== putative nucleolar and coiled-body phosphoprotein 1 - 30 OH-glycosylation sites - 30 NetOglyc sites (A0A131XTP4), Ixodes ricinus ==

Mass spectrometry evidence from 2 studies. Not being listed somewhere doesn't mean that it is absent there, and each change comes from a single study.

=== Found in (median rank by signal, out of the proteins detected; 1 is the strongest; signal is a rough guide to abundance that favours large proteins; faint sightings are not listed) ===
- midgut	no. 230 of 740 (2 studies, 200 to 250)

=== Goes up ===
- midgut of adult female Ixodes ricinus ticks | 6 days after detachment vs unfed | 1.9x (n=3)

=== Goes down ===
- midgut of adult female Ixodes ricinus ticks | 4 days after detachment vs unfed | 3.1x (n=3)